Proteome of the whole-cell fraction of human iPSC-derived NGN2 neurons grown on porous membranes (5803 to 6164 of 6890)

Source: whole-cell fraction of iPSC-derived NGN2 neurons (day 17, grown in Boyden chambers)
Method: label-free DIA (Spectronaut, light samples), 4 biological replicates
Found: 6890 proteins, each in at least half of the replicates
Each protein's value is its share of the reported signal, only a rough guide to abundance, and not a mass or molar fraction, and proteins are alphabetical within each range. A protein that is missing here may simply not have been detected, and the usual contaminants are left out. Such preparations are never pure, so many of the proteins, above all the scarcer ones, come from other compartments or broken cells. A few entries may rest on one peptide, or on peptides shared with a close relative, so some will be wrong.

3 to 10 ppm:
gene	accession	protein
ABHD14A	Q9BUJ0	Protein ABHD14A
ABHD4	Q8TB40	(Lyso)-N-acylphosphatidylethanolamine lipase
ABHD5	Q8WTS1	1-acylglycerol-3-phosphate O-acyltransferase ABHD5
ABL2	P42684	Tyrosine-protein kinase ABL2
ABTB3	A6QL63	Ankyrin repeat- and BTB/POZ domain-containing protein 3
ACAP2	Q15057	Arf-GAP with coiled-coil, ANK repeat and PH domain-containing protein 2
ACVR2B	Q13705	Activin receptor type-2B
ADCK1	Q86TW2	AarF domain-containing protein kinase 1
ADCY3	O60266	Adenylate cyclase type 3
AGA	P20933	N(4)-(beta-N-acetylglucosaminyl)-L-asparaginase
AGAP2	Q99490	Arf-GAP with GTPase, ANK repeat and PH domain-containing protein 2
AKAP10	O43572	A-kinase anchor protein 10, mitochondrial
AKAP13	Q12802	A-kinase anchor protein 13
AKT3	Q9Y243	RAC-gamma serine/threonine-protein kinase
ALG12	Q9BV10	Dol-P-Man:Man(7)GlcNAc(2)-PP-Dol alpha-1,6-mannosyltransferase
AMN1	Q8IY45	Protein AMN1 homolog
ANAPC11	Q9NYG5	Anaphase-promoting complex subunit 11
ANAPC5	Q9UJX4	Anaphase-promoting complex subunit 5
AP4M1	O00189	AP-4 complex subunit mu-1
APPL2	Q8NEU8	DCC-interacting protein 13-beta
ARHGAP23	Q9P227	Rho GTPase-activating protein 23
ARHGAP39	Q9C0H5	Rho GTPase-activating protein 39
ARID4B	Q4LE39	AT-rich interactive domain-containing protein 4B
ARMCX6	Q7L4S7	Protein ARMCX6
ARSD	P51689	Arylsulfatase D
ASPHD1	Q5U4P2	Aspartate beta-hydroxylase domain-containing protein 1
ATF2	P15336	Cyclic AMP-dependent transcription factor ATF-2
ATG16L1	Q676U5	Autophagy-related protein 16-1
ATP11B	Q9Y2G3	Phospholipid-transporting ATPase IF
ATP13A2	Q9NQ11	Polyamine-transporting ATPase 13A2
ATP5F1E	P56381	ATP synthase F(1) complex subunit epsilon, mitochondrial
ATP5PF	P18859	ATP synthase peripheral stalk subunit F6, mitochondrial
ATP6V0A2	Q9Y487	V-type proton ATPase 116 kDa subunit a 2
AURKB	Q96GD4	Aurora kinase B
B3GLCT	Q6Y288	Beta-1,3-glucosyltransferase
BACH2	Q9BYV9	Transcription regulator protein BACH2
BAP1	Q92560	Ubiquitin carboxyl-terminal hydrolase BAP1
BCAS2	O75934	Pre-mRNA-splicing factor SPF27
BICD1	Q96G01	Protein bicaudal D homolog 1
BLOC1S3	Q6QNY0	Biogenesis of lysosome-related organelles complex 1 subunit 3
BRAP	Q7Z569	BRCA1-associated protein
BRINP1	O60477	BMP/retinoic acid-inducible neural-specific protein 1
C1orf198	Q9H425	Uncharacterized protein C1orf198
C2CD2	Q9Y426	C2 domain-containing protein 2
C2orf49	Q9BVC5	Ashwin
C6orf89	Q6UWU4	Bombesin receptor-activated protein C6orf89
C7orf25	Q9BPX7	UPF0415 protein C7orf25
CAND2	O75155	Cullin-associated NEDD8-dissociated protein 2
CBLN1	P23435	Cerebellin-1
CCDC71L	Q8N9Z2	Coiled-coil domain-containing protein 71L
CCDC97	Q96F63	Coiled-coil domain-containing protein 97
CCNH	P51946	Cyclin-H
CCP110	O43303	Centriolar coiled-coil protein of 110 kDa
CD2BP2	O95400	CD2 antigen cytoplasmic tail-binding protein 2
CD82	P27701	CD82 antigen
CDC7	O00311	Cell division cycle 7-related protein kinase
CDH11	P55287	Cadherin-11
CELF6	Q96J87	CUGBP Elav-like family member 6
CEP97	Q8IW35	Centrosomal protein of 97 kDa
CERK	Q8TCT0	Ceramide kinase
CFAP298	P57076	Cilia- and flagella-associated protein 298
CHD6	Q8TD26	Chromodomain-helicase-DNA-binding protein 6
CHML	P26374	Rab proteins geranylgeranyltransferase component A 2
CHMP1B	Q7LBR1	Charged multivesicular body protein 1b
CHRNA4	P43681	Neuronal acetylcholine receptor subunit alpha-4
CHRNB2	P17787	Neuronal acetylcholine receptor subunit beta-2
CHTOP	Q9Y3Y2	Chromatin target of PRMT1 protein
CLK2	P49760	Dual specificity protein kinase CLK2
CNOT6	Q9ULM6	CCR4-NOT transcription complex subunit 6
CNTN2	Q02246	Contactin-2
COA3	Q9Y2R0	Cytochrome c oxidase assembly factor 3 homolog, mitochondrial
COQ3	Q9NZJ6	Ubiquinone biosynthesis O-methyltransferase, mitochondrial
CPEB2	Q7Z5Q1	Cytoplasmic polyadenylation element-binding protein 2
CSNK1G2	P78368	Casein kinase I isoform gamma-2
CSTF2T	Q9H0L4	Cleavage stimulation factor subunit 2 tau variant
CTDP1	Q9Y5B0	RNA polymerase II subunit A C-terminal domain phosphatase
CTDSPL2	Q05D32	CTD small phosphatase-like protein 2
CTU1	Q7Z7A3	Cytoplasmic tRNA 2-thiolation protein 1
CUTC	Q9NTM9	Copper homeostasis protein cutC homolog
CYB5D2	Q8WUJ1	Neuferricin
CYP20A1	Q6UW02	Cytochrome P450 20A1
DAB1	O75553	Disabled homolog 1
DCK	P27707	Deoxycytidine kinase
DDX10	Q13206	Probable ATP-dependent RNA helicase DDX10
DDX24	Q9GZR7	ATP-dependent RNA helicase DDX24
DDX55	Q8NHQ9	ATP-dependent RNA helicase DDX55
DENND2A	Q9ULE3	DENN domain-containing protein 2A
DGKQ	P52824	Diacylglycerol kinase theta
DIPK2A	Q8NDZ4	Divergent protein kinase domain 2A
DLGAP5	Q15398	Disks large-associated protein 5
DMD	P11532	Dystrophin
DNAJB14	Q8TBM8	DnaJ homolog subfamily B member 14
DNAJC30	Q96LL9	DnaJ homolog subfamily C member 30, mitochondrial
DOLK	Q9UPQ8	Dolichol kinase
EEIG2	Q5T8I3	EEIG family member 2
EIF1AD	Q8N9N8	Probable RNA-binding protein EIF1AD
EIF2D	P41214	Eukaryotic translation initiation factor 2D
ELFN1	P0C7U0	Protein ELFN1
ELOF1	P60002	Transcription elongation factor 1 homolog
ENDOG	Q14249	Endonuclease G, mitochondrial
ENPP1	P22413	Ectonucleotide pyrophosphatase/phosphodiesterase family member 1
EPC1	Q9H2F5	Enhancer of polycomb homolog 1
EPHA1	P21709	Ephrin type-A receptor 1
EPN3	Q9H201	Epsin-3
ERI3	O43414	ERI1 exoribonuclease 3
ERICH1	Q86X53	Glutamate-rich protein 1
ESS2	Q96DF8	Splicing factor ESS-2 homolog
F8A1	P23610	40-kDa huntingtin-associated protein
FAT1	Q14517	Protocadherin Fat 1
FBXO30	Q8TB52	F-box only protein 30
FBXO42	Q6P3S6	F-box only protein 42
FBXW11	Q9UKB1	F-box/WD repeat-containing protein 11
FEZ1	Q99689	Fasciculation and elongation protein zeta-1
FGD1	P98174	FYVE, RhoGEF and PH domain-containing protein 1
FGF12	P61328	Fibroblast growth factor 12
FMN2	Q9NZ56	Formin-2
FRAS1	Q86XX4	Extracellular matrix organizing protein FRAS1
FRMD5	Q7Z6J6	FERM domain-containing protein 5
FZD1	Q9UP38	Frizzled-1
GAREM2	Q75VX8	GRB2-associated and regulator of MAPK protein 2
GATAD1	Q8WUU5	GATA zinc finger domain-containing protein 1
GATM	P50440	Glycine amidinotransferase, mitochondrial
GKAP1	Q5VSY0	G kinase-anchoring protein 1
GOLGA5	Q8TBA6	Golgin subfamily A member 5
GORASP1	Q9BQQ3	Golgi reassembly-stacking protein 1
GPD1L	Q8N335	Glycerol-3-phosphate dehydrogenase 1-like protein
GRAMD4	Q6IC98	GRAM domain-containing protein 4
GRIA2	P42262	Glutamate receptor 2
GRIK3	Q13003	Glutamate receptor ionotropic, kainate 3
GTDC1	Q4AE62	tRNA-queuosine alpha-mannosyltransferase
GTF2H3	Q13889	General transcription factor IIH subunit 3
GYG2	O15488	Glycogenin-2
HEATR6	Q6AI08	HEAT repeat-containing protein 6
HECW1	Q76N89	E3 ubiquitin-protein ligase HECW1
HERC5	Q9UII4	E3 ISG15--protein ligase HERC5
HMGN2	P05204	Non-histone chromosomal protein HMG-17
HMGXB4	Q9UGU5	HMG domain-containing protein 4
HYCC2	Q8IXS8	Hyccin 2
IFITM3	Q01628	Interferon-induced transmembrane protein 3
IFT122	Q9HBG6	Intraflagellar transport protein 122 homolog
IMPA2	O14732	Inositol monophosphatase 2
ING1	Q9UK53	Inhibitor of growth protein 1
ING5	Q8WYH8	Inhibitor of growth protein 5
INO80	Q9ULG1	Chromatin-remodeling ATPase INO80
INO80C	Q6PI98	INO80 complex subunit C
INTS12	Q96CB8	Integrator complex subunit 12
ISLR2	Q6UXK2	Immunoglobulin superfamily containing leucine-rich repeat protein 2
JADE3	Q92613	Protein Jade-3
JAG2	Q9Y219	Protein jagged-2
JAKMIP1	Q96N16	Janus kinase and microtubule-interacting protein 1
JPH3	Q8WXH2	Junctophilin-3
KANSL3	Q9P2N6	KAT8 regulatory NSL complex subunit 3
KCNA2	P16389	Potassium voltage-gated channel subfamily A member 2
KCNIP4	Q6PIL6	Kv channel-interacting protein 4
KDM1B	Q8NB78	Lysine-specific histone demethylase 2
KDM6A	O15550	Lysine-specific demethylase 6A
KHDC4	Q7Z7F0	KH homology domain-containing protein 4
KIAA1217	Q5T5P2	Sickle tail protein homolog
KIF26A	Q9ULI4	Kinesin-like protein KIF26A
KIFC3	Q9BVG8	Kinesin-like protein KIFC3
KLHDC4	Q8TBB5	Kelch domain-containing protein 4
KLHL3	Q9UH77	Kelch-like protein 3
KMT2D	O14686	Histone-lysine N-methyltransferase 2D
KPTN	Q9Y664	KICSTOR complex protein kaptin
LCMT2	O60294	tRNA wybutosine-synthesizing protein 4
LHFPL4	Q7Z7J7	LHFPL tetraspan subfamily member 4 protein
LIN9	Q5TKA1	Protein lin-9 homolog
LRCH3	Q96II8	DISP complex protein LRCH3
LRRC28	Q86X40	Leucine-rich repeat-containing protein 28
LYPD1	Q8N2G4	Ly6/PLAUR domain-containing protein 1
LYST	Q99698	Lysosomal-trafficking regulator
MCRIP1	C9JLW8	Mapk-regulated corepressor-interacting protein 1
MEN1	O00255	Menin
METTL21A	Q8WXB1	Protein N-lysine methyltransferase METTL21A
MEX3D	Q86XN8	RNA-binding protein MEX3D
MGAT4B	Q9UQ53	Alpha-1,3-mannosyl-glycoprotein 4-beta-N-acetylglucosaminyltransferase B
MLLT3	P42568	Protein AF-9
MMP15	P51511	Matrix metalloproteinase-15
MPC1	Q9Y5U8	Mitochondrial pyruvate carrier 1
MPP3	Q13368	MAGUK p55 subfamily member 3
MPPED2	Q15777	Metallophosphoesterase MPPED2
MPV17L2	Q567V2	Mpv17-like protein 2
MRM1	Q6IN84	rRNA methyltransferase 1, mitochondrial
MRPL35	Q9NZE8	Large ribosomal subunit protein bL35m
MRPL57	Q9BQC6	Large ribosomal subunit protein mL63
MRPS18C	Q9Y3D5	Small ribosomal subunit protein bS18m
MRTFB	Q9ULH7	Myocardin-related transcription factor B
MTCL1	Q9Y4B5	Microtubule cross-linking factor 1
MTG1	Q9BT17	Mitochondrial ribosome-associated GTPase 1
MTHFS	P49914	5-formyltetrahydrofolate cyclo-ligase
MTPAP	Q9NVV4	Poly(A) RNA polymerase, mitochondrial
MTRR	Q9UBK8	Methionine synthase reductase
MUL1	Q969V5	Mitochondrial ubiquitin ligase activator of NFKB 1
MYO5B	Q9ULV0	Unconventional myosin-Vb
MYT1L	Q9UL68	Myelin transcription factor 1-like protein
NAA40	Q86UY6	N-alpha-acetyltransferase 40
NDUFAF1	Q9Y375	Complex I intermediate-associated protein 30, mitochondrial
NEURL4	Q96JN8	Neuralized-like protein 4
NFXL1	Q6ZNB6	NF-X1-type zinc finger protein NFXL1
NID1	P14543	Nidogen-1
NIPA2	Q8N8Q9	Magnesium transporter NIPA2
NOCT	Q9UK39	Nocturnin
NPEPL1	Q8NDH3	Probable aminopeptidase NPEPL1
NRP2	O60462	Neuropilin-2
NSMCE2	Q96MF7	E3 SUMO-protein ligase NSE2
NUBPL	Q8TB37	Iron-sulfur cluster transfer protein NUBPL
NUCB2	P80303	Nucleobindin-2
NVL	O15381	Nuclear valosin-containing protein-like
OGFOD1	Q8N543	Prolyl 3-hydroxylase OGFOD1
ORC6	Q9Y5N6	Origin recognition complex subunit 6
OSBPL1A	Q9BXW6	Oxysterol-binding protein-related protein 1
PALM3	A6NDB9	Paralemmin-3
PAN2	Q504Q3	PAN2-PAN3 deadenylation complex catalytic subunit PAN2
PANK2	Q9BZ23	Pantothenate kinase 2, mitochondrial
PAPSS2	O95340	Bifunctional 3'-phosphoadenosine 5'-phosphosulfate synthase 2
PATL1	Q86TB9	Protein PAT1 homolog 1
PCDH11X	Q9BZA7	Protocadherin-11 X-linked
PCDH7	O60245	Protocadherin-7
PCDH9	Q9HC56	Protocadherin-9
PCDHB2	Q9Y5E7	Protocadherin beta-2
PCGF2	P35227	Polycomb group RING finger protein 2
PCSK2	P16519	Neuroendocrine convertase 2
PDSS2	Q86YH6	All trans-polyprenyl-diphosphate synthase PDSS2
PIK3CA	P42336	Phosphatidylinositol 4,5-bisphosphate 3-kinase catalytic subunit alpha isoform
PIK3R1	P27986	Phosphatidylinositol 3-kinase regulatory subunit alpha
PJA2	O43164	E3 ubiquitin-protein ligase Praja-2
PKN2	Q16513	Serine/threonine-protein kinase N2
PLBD1	Q6P4A8	Phospholipase B-like 1
PLCD1	P51178	1-phosphatidylinositol 4,5-bisphosphate phosphodiesterase delta-1
PLEKHA7	Q6IQ23	Pleckstrin homology domain-containing family A member 7
PLS1	Q14651	Plastin-1
POGK	Q9P215	Pogo transposable element with KRAB domain
POLE3	Q9NRF9	DNA polymerase epsilon subunit 3
POM121C	A8CG34	Nuclear envelope pore membrane protein POM 121C
POP7	O75817	Ribonuclease P protein subunit p20
PPAN	Q9NQ55	Suppressor of SWI4 1 homolog
PPP1R14B	Q96C90	Protein phosphatase 1 regulatory subunit 14B
PPP1R16A	Q96I34	Protein phosphatase 1 regulatory subunit 16A
PPP3R1	P63098	Calcineurin subunit B type 1
PRKAB1	Q9Y478	5'-AMP-activated protein kinase subunit beta-1
PRKG1	Q13976	cGMP-dependent protein kinase 1
PRORSD1P	A6NEY8	Putative prolyl-tRNA synthetase associated domain-containing protein 1
PRR12	Q9ULL5	Proline-rich protein 12
PTPRZ1	P23471	Receptor-type tyrosine-protein phosphatase zeta
PTRHD1	Q6GMV3	Putative peptidyl-tRNA hydrolase PTRHD1
RAB34	Q9BZG1	Ras-related protein Rab-34
RADIL	Q96JH8	Ras-associating and dilute domain-containing protein
RALGAPA2	Q2PPJ7	Ral GTPase-activating protein subunit alpha-2
RAPGEF4	Q8WZA2	Rap guanine nucleotide exchange factor 4
RAPGEF6	Q8TEU7	Rap guanine nucleotide exchange factor 6
RB1	P06400	Retinoblastoma-associated protein
RBPMS2	Q6ZRY4	RNA-binding protein with multiple splicing 2
RCCD1	A6NED2	RCC1 domain-containing protein 1
RCE1	Q9Y256	CAAX prenyl protease 2
RCHY1	Q96PM5	RING finger and CHY zinc finger domain-containing protein 1
RFX3	P48380	Transcription factor RFX3
RGMB	Q6NW40	Repulsive guidance molecule B
RIC8B	Q9NVN3	Chaperone Ric-8B
RIOK2	Q9BVS4	Serine/threonine-protein kinase RIO2
RNF138	Q8WVD3	E3 ubiquitin-protein ligase RNF138
RNF213	Q63HN8	E3 ubiquitin-protein ligase RNF213
RPH3A	Q9Y2J0	Rabphilin-3A
RPIA	P49247	Ribose-5-phosphate isomerase
RPP25	Q9BUL9	Ribonuclease P protein subunit p25
RPS19BP1	Q86WX3	Active regulator of SIRT1
RPS6KA1	Q15418	Ribosomal protein S6 kinase alpha-1
RPS6KC1	Q96S38	Ribosomal protein S6 kinase delta-1
RRAS	P10301	Ras-related protein R-Ras
RTN4RL1	Q86UN2	Reticulon-4 receptor-like 1
RWDD1	Q9H446	RWD domain-containing protein 1
SAP30	O75446	Histone deacetylase complex subunit SAP30
SCAF11	Q99590	Protein SCAF11
SCAMP1	O15126	Secretory carrier-associated membrane protein 1
SDE2	Q6IQ49	Splicing regulator SDE2
SDF2	Q99470	Stromal cell-derived factor 2
SECISBP2	Q96T21	Selenocysteine insertion sequence-binding protein 2
SEMA4G	Q9NTN9	Semaphorin-4G
SEPHS2	Q99611	Selenide, water dikinase 2
SERPINE1	P05121	Plasminogen activator inhibitor 1
SETMAR	Q53H47	Histone-lysine N-methyltransferase SETMAR
SF3B4	Q15427	Splicing factor 3B subunit 4
SFRP1	Q8N474	Secreted frizzled-related protein 1
SFXN5	Q8TD22	Sideroflexin-5
SH2D3C	Q8N5H7	SH2 domain-containing protein 3C
SHISA6	Q6ZSJ9	Protein shisa-6
SIRT1	Q96EB6	NAD-dependent protein deacetylase sirtuin-1
SKP2	Q13309	S-phase kinase-associated protein 2
SLC16A7	O60669	Monocarboxylate transporter 2
SLC22A23	A1A5C7	Solute carrier family 22 member 23
SLC30A1	Q9Y6M5	Proton-coupled zinc antiporter SLC30A1
SLC38A2	Q96QD8	Sodium-coupled neutral amino acid symporter 2
SLC44A5	Q8NCS7	Choline transporter-like protein 5
SMAD3	P84022	Mothers against decapentaplegic homolog 3
SMARCAL1	Q9NZC9	SWI/SNF-related matrix-associated actin-dependent regulator of chromatin subfamily A-like protein 1
SMC6	Q96SB8	Structural maintenance of chromosomes protein 6
SNIP1	Q8TAD8	Smad nuclear-interacting protein 1
SNX13	Q9Y5W8	Sorting nexin-13
SNX19	Q92543	Sorting nexin-19
SNX8	Q9Y5X2	Sorting nexin-8
SORL1	Q92673	Sortilin-related receptor
SOWAHC	Q53LP3	Ankyrin repeat domain-containing protein SOWAHC
SP3	Q02447	Transcription factor Sp3
SPAG5	Q96R06	Sperm-associated antigen 5
SPARC	P09486	SPARC
STAM2	O75886	Signal transducing adapter molecule 2
STAT2	P52630	Signal transducer and activator of transcription 2
STX4	Q12846	Syntaxin-4
SYAP1	Q96A49	Synapse-associated protein 1
SYVN1	Q86TM6	E3 ubiquitin-protein ligase synoviolin
TAF3	Q5VWG9	Transcription initiation factor TFIID subunit 3
TBC1D23	Q9NUY8	TBC1 domain family member 23
TBL1XR1	Q9BZK7	F-box-like/WD repeat-containing protein TBL1XR1
TENM1	Q9UKZ4	Teneurin-1
THEM4	Q5T1C6	Acyl-coenzyme A thioesterase THEM4
TK2	O00142	Thymidine kinase 2, mitochondrial
TLK2	Q86UE8	Serine/threonine-protein kinase tousled-like 2
TMEM127	O75204	Transmembrane protein 127
TMEM151A	Q8N4L1	Transmembrane protein 151A
TMEM63C	Q9P1W3	Osmosensitive cation channel TMEM63C
TOR3A	Q9H497	Torsin-3A
TPGS1	Q6ZTW0	Tubulin polyglutamylase complex subunit 1
TRDMT1	O14717	tRNA (cytosine(38)-C(5))-methyltransferase
TRIM67	Q6ZTA4	Tripartite motif-containing protein 67
TRIP6	Q15654	Thyroid receptor-interacting protein 6
TRMT2A	Q8IZ69	tRNA (uracil-5-)-methyltransferase homolog A
TRO	Q12816	Trophinin
TSC1	Q92574	Hamartin
TSPAN6	O43657	Tetraspanin-6
TSPAN9	O75954	Tetraspanin-9
TSR3	Q9UJK0	18S rRNA aminocarboxypropyltransferase
TTC21B	Q7Z4L5	Tetratricopeptide repeat protein 21B
TTC33	Q6PID6	Tetratricopeptide repeat protein 33
TTYH1	Q9H313	Protein tweety homolog 1
UBN2	Q6ZU65	Ubinuclein-2
UBR2	Q8IWV8	E3 ubiquitin-protein ligase UBR2
UNC5C	O95185	Netrin receptor UNC5C
USP28	Q96RU2	Ubiquitin carboxyl-terminal hydrolase 28
USP30	Q70CQ3	Ubiquitin carboxyl-terminal hydrolase 30
USP31	Q70CQ4	Ubiquitin carboxyl-terminal hydrolase 31
USP33	Q8TEY7	Ubiquitin carboxyl-terminal hydrolase 33
VAV3	Q9UKW4	Guanine nucleotide exchange factor VAV3
VPS28	Q9UK41	Vacuolar protein sorting-associated protein 28 homolog
VTI1A	Q96AJ9	Vesicle transport through interaction with t-SNAREs homolog 1A
WARS2	Q9UGM6	Tryptophan--tRNA ligase, mitochondrial
WDR25	Q64LD2	WD repeat-containing protein 25
WDR35	Q9P2L0	WD repeat-containing protein 35
WDSUB1	Q8N9V3	WD repeat, SAM and U-box domain-containing protein 1
WHR1	P49842	Winged helix repair factor 1
XKR6	Q5GH73	XK-related protein 6
YTHDF2	Q9Y5A9	YTH domain-containing family protein 2
ZBED1	O96006	E3 SUMO-protein ligase ZBED1
ZBTB33	Q86T24	Transcriptional regulator Kaiso
ZC3H8	Q8N5P1	Zinc finger CCCH domain-containing protein 8
ZDHHC14	Q8IZN3	Palmitoyltransferase ZDHHC14
ZFP91	Q96JP5	E3 ubiquitin-protein ligase ZFP91
ZKSCAN1	P17029	Zinc finger protein with KRAB and SCAN domains 1
ZNF362	Q5T0B9	Zinc finger protein 362
ZNF445	P59923	Zinc finger protein 445
ZNF532	Q9HCE3	Zinc finger protein 532
ZNF574	Q6ZN55	Zinc finger protein 574
ZNF689	Q96CS4	Zinc finger protein 689
ZSWIM8	A7E2V4	Zinc finger SWIM domain-containing protein 8